Cerulein-induced acute pancreatitis versus sham in mouse pancreas (rows 1–202 of 1214)

Mice were given repeated injections of cerulein, a cholecystokinin analogue that overstimulates acinar cells and triggers acute pancreatitis, or saline, both with drug vehicle. Whole pancreata were collected 24 h after induction. The injured gland contains damaged acinar cells plus infiltrating immune cells, so tissue-level changes mix cell-intrinsic responses with shifts in cell composition.

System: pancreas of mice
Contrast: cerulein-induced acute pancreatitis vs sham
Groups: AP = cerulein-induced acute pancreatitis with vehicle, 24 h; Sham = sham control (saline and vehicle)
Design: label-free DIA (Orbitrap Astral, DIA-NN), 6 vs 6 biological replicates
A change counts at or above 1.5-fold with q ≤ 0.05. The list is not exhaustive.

Of 8052 proteins tested, 998 were higher and 216 lower in “AP” than in “Sham”.

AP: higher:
Cryab [P23927]: 22-fold; Ctsl [P06797]: 16-fold; Srxn1 [Q9D975]: 15-fold; Ngp [O08692]: 13-fold; Clu [Q06890]: 13-fold; Camp [P51437]: 12-fold; Chil3 [O35744]: 11-fold; Lcn2 [P11672]: 11-fold; Prg2 [Q61878]: 11-fold; S100a9 [P31725]: 10-fold; Hspa1b [P17879]: 9.9-fold; Ear6 [Q923L7]: 9.5-fold; Lgals3 [P16110]: 9.5-fold; Saa1 [P05366]: 8.6-fold; Hspa1l [P16627]: 8.2-fold; Apcs [P12246]: 7.1-fold.
Rac2 [Q05144]: 6.9-fold; Hspb1 [P14602]: 6.7-fold; Lyz2 [P08905]: 6.5-fold; Ell2 [Q3UKU1]: 6.4-fold; Mpo [P11247]: 6.3-fold; Elovl7 [Q9D2Y9]: 6.3-fold; Kel [Q9EQF2]: 6.2-fold; Fam107b [Q3TGF2]: 5.9-fold; Nccrp1 [G3X9C2]: 5.9-fold; Elane [Q3UP87]: 5.8-fold; Ear2 [P97425]: 5.7-fold; Itpkc [Q7TS72]: 5.6-fold; Hp [Q61646]: 5.6-fold; Crp [P14847]: 5.4-fold; Itih1 [Q61702]: 5.3-fold; S100a8 [P27005]: 5.2-fold.
Ctsg [P28293]: 5.2-fold; Lrg1 [Q91XL1]: 5.1-fold; Lsp1 [P19973]: 5.1-fold; Cd44 [P15379]: 5-fold; Coro1a [O89053]: 5-fold; Mpeg1 [A1L314]: 5-fold; Agt [P11859]: 5-fold; Fgb [Q8K0E8]: 5-fold; Fga [E9PV24]: 4.9-fold; Fgg [Q8VCM7]: 4.9-fold; Reg3g [O09049]: 4.8-fold; Cd14 [P10810]: 4.7-fold; Cybb [Q61093]: 4.7-fold; Apoc1 [P34928]: 4.6-fold; Tent5a [D3Z5S8]: 4.6-fold; Igkv9-120 [P01639]: 4.5-fold.
Pyhin1 [Q8BV49]: 4.5-fold; Itih3 [Q61704]: 4.4-fold; Ltf [P08071]: 4.4-fold; S100a4 [P07091]: 4.4-fold; Ptprc [P06800]: 4.1-fold; Itgb2 [P11835]: 4.1-fold; Nrp1 [P97333]: 4.1-fold; Ifrd1 [P19182]: 4.1-fold; Furin [P23188]: 4-fold; Akr1b8 [P45377]: 4-fold; P01654 (Ig kappa chain V-III region PC 2880/PC 1229): 4-fold; Itih2 [Q61703]: 4-fold; Mpz [P27573]: 3.9-fold; Serpina3n [Q91WP6]: 3.9-fold; Apobec3 [Q99J72]: 3.9-fold; Fn1 [P11276]: 3.9-fold.
Alox5ap [P30355]: 3.9-fold; Saa4 [P31532]: 3.8-fold; Sdc1 [P18828]: 3.8-fold; Kng2 [Q6S9I3]: 3.8-fold; Serpina10 [Q8R121]: 3.8-fold; Igkv6-15 [A0A140T8M5]: 3.7-fold; Hspa2 [P17156]: 3.7-fold; Ncf2 [O70145]: 3.7-fold; Me1 [P06801]: 3.7-fold.

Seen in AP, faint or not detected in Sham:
Junb [P09450]: 6/6 replicates; Timp1 [P12032]: 6/6 replicates; Cldn4 [O35054]: 6/6 replicates; Ptx3 [P48759]: 6/6 replicates; Rrad [O88667]: 5/6 replicates; Il1rn [P25085]: 6/6 replicates; Tmsb10 [Q6ZWY8]: 5/6 replicates; Rsad2 [Q8CBB9]: 6/6 replicates; Epha2 [Q03145]: 6/6 replicates; Hmces [Q8R1M0]: 6/6 replicates; Spp1 [P10923]: 6/6 replicates; Atf3 [Q60765]: 6/6 replicates; Fxyd5 [P97808]: 6/6 replicates; Ms4a6c [Q99N08]: 6/6 replicates; Apobr [Q8VBT6]: 5/6 replicates; Uhrf1 [Q8VDF2]: 5/6 replicates; Sulf2 [Q8CFG0]: 6/6 replicates; Cers5 [Q9D6K9]: 6/6 replicates; Fgl1 [Q71KU9]: 6/6 replicates; Mki67 [E9PVX6]: 6/6 replicates; Mmp3 [P28862]: 5/6 replicates; Ccl6 [P27784]: 5/6 replicates; Plod2 [Q9R0B9]: 6/6 replicates.
Chst14 [Q80V53]: 5/6 replicates; Tnfrsf10b [Q9QZM4]: 5/6 replicates; Serpina3g [Q5I2A0]: 5/6 replicates; Mest [Q07646]: 5/6 replicates; Bnip5 [Q8CC96]: 6/6 replicates; Stx11 [Q9D3G5]: 6/6 replicates; Trim34a [Q99PP6]: 5/6 replicates; Coro2a [Q8C0P5]: 6/6 replicates; Fosl1 [P48755]: 5/6 replicates; Ncapd2 [Q8K2Z4]: 6/6 replicates; Cst6 [Q9D1B1]: 5/6 replicates; Plaur [P35456]: 5/6 replicates; Fsd1l [Q8BYN5]: 6/6 replicates; Psrc1 [Q9D0P7]: 6/6 replicates; Bmp1 [P98063]: 6/6 replicates; Fosl2 [P47930]: 5/6 replicates; Prkx [Q922R0]: 5/6 replicates; Tp53 [P02340]: 6/6 replicates; Lif [P09056]: 5/6 replicates; Clec11a [O88200]: 5/6 replicates; Snx10 [Q9CWT3]: 5/6 replicates; Phactr2 [B1AVP0]: 5/6 replicates; Igsf3 [Q6ZQA6]: 5/6 replicates.
Man2a2 [Q8BRK9]: 6/6 replicates; Ddit4 [Q9D3F7]: 5/6 replicates; Eda2r [Q8BX35]: 5/6 replicates; Rsrp1 [Q3UC65]: 5/6 replicates; Itgb7 [P26011]: 5/6 replicates; Vav3 [Q9R0C8]: 6/6 replicates; Ly96 [Q9JHF9]: 5/6 replicates; Dgkh [D3YXJ0]: 5/6 replicates; Stap1 [Q9JM90]: 5/6 replicates; Pirt [Q8BFY0]: 6/6 replicates; Gprc5a [Q8BHL4]: 5/6 replicates.

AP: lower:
Aqp12 [Q8CHJ2]: 5.2-fold; Bhlha15 [Q9QYC3]: 3.6-fold; Kit [P05532]: 3.6-fold; Gal [P47212]: 3.3-fold; Ctrc [Q3SYP2]: 3.1-fold; Kiaa0513 [Q8R0A7]: 3.1-fold; Herpud1 [Q9JJK5]: 2.9-fold; Ubxn2b [Q0KL01]: 2.9-fold; Tent5c [Q5SSF7]: 2.8-fold; Tcea3 [P23881]: 2.7-fold; Slc39a5 [Q9D856]: 2.6-fold; Sort1 [Q6PHU5]: 2.6-fold; Cldn10 [Q9Z0S6]: 2.5-fold; Vsig2 [Q9Z109]: 2.5-fold; Agr2 [O88312]: 2.5-fold; Slc26a6 [Q8CIW6]: 2.4-fold.
Cldn8 [Q9Z260]: 2.4-fold; Gjb1 [P28230]: 2.4-fold; Sypl2 [O89104]: 2.4-fold; Rap1gap [A2ALS5]: 2.3-fold; Slc38a2 [Q8CFE6]: 2.3-fold; Erich5 [Q8K0S2]: 2.3-fold; Mcrip2 [Q9CQB2]: 2.2-fold; Derl3 [Q9D8K3]: 2.2-fold; Prom2 [Q3UUY6]: 2.2-fold; Neo1 [P97798]: 2.1-fold; Myrip [Q8K3I4]: 2.1-fold; Impdh1 [P50096]: 2.1-fold; Tmem263 [Q9DAM7]: 2.1-fold; A1cf [Q5YD48]: 2.1-fold; Mcfd2 [Q8K5B2]: 2.1-fold; Pah [P16331]: 2.1-fold.
Nucb2 [P81117]: 2.1-fold; Atp5f1d [Q9D3D9]: 2-fold; Gata4 [Q08369]: 2-fold; Hook1 [Q8BIL5]: 2-fold; Cracr2a [Q3UP38]: 2-fold; Ndufab1 [Q9CR21]: 2-fold; Dnajc12 [Q9R022]: 2-fold; Ntn1 [O09118]: 2-fold; Homer2 [Q9QWW1]: 1.9-fold; Wipi1 [Q8R3E3]: 1.9-fold; Q9CPS8 (Small membrane A-kinase anchor protein): 1.9-fold; Rbpjl [O08674]: 1.9-fold; Ficd [Q8BIX9]: 1.9-fold; Gcsh [Q91WK5]: 1.9-fold; Mast3 [Q3U214]: 1.9-fold; Chchd10 [Q7TNL9]: 1.9-fold.
Txndc11 [Q8K2W3]: 1.9-fold; Cckar [O08786]: 1.9-fold; Ddhd2 [Q80Y98]: 1.9-fold; Tsga10ip [A0A494BAR6]: 1.9-fold; Egf [P01132]: 1.9-fold; Scml4 [Q80VG1]: 1.9-fold; Slc7a2 [P18581]: 1.9-fold; Paip2b [Q91W45]: 1.8-fold; Mknk1 [O08605]: 1.8-fold; Ppm1k [Q8BXN7]: 1.8-fold; Tfrc [Q62351]: 1.8-fold; Lyrm9 [Q3UN90]: 1.8-fold; Mospd3 [Q8BGG6]: 1.8-fold; Edf1 [Q9JMG1]: 1.8-fold; Glrx2 [Q923X4]: 1.8-fold; Myo15b [I7HPW8]: 1.8-fold.
Parm1 [Q923D3]: 1.8-fold; Atp5pf [P97450]: 1.8-fold; P33monox [Q9DBN4]: 1.8-fold; Ift20 [Q61025]: 1.8-fold; Ccpg1 [Q640L3]: 1.8-fold; Hras [Q61411]: 1.8-fold; Kif13b [A0A286YCV9]: 1.8-fold; Tspan13 [Q9D8C2]: 1.8-fold.

Neutrophil and eosinophil granule proteins (Ngp, Camp, Lcn2, Mpo, Elane, S100a9, Ear2) rise, mainly reflecting inflammatory cell infiltration. Stress chaperones (Hspa1b, Hspb1, Cryab) and clusterin increase, while the acinar transcription factor Bhlha15 (MIST1) and chymotrypsin-C fall, consistent with acinar injury and dedifferentiation. Serum amyloid A-1, serum amyloid P and Itih4 are made mainly by the liver and likely reach the pancreas through blood during the systemic response.